CTHT_0055350 60S ribosomal protein L44-like protein in Chaetomium thermophilum

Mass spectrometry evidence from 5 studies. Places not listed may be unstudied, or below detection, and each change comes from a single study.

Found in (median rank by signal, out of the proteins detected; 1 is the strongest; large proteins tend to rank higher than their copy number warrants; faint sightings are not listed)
cultured cells | rank 270 of 5000 (1 study)
mycelium | rank 1800 of 3700 (1 study)

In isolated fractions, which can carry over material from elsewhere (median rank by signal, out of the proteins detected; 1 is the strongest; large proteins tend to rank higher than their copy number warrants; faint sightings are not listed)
cultured cells, high-molecular-weight SEC fractions | rank 280 of 3000 (1 study)

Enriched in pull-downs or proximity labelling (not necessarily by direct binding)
IgG-Sepharose TAP pull-outs from mycelium of Chaetomium thermophilum | Naa15 pull-down vs untagged wild-type control | 2.8-fold (n=3)
anti-FLAG pull-downs from Chaetomium thermophilum membranes | SND3-TwinStrep/CCDC47-FLAG pull-down vs wild-type control pull-down | quantified only in SND3/CCDC47 IP (n=4)
ribosome-pellet fraction of anti-FLAG pull-downs from Chaetomium thermophilum membranes | SND3-TwinStrep/CCDC47-FLAG pull-down vs wild-type control pull-down, both in the ribosome-pellet fraction | quantified only in SND3/CCDC47 pellet (n=4)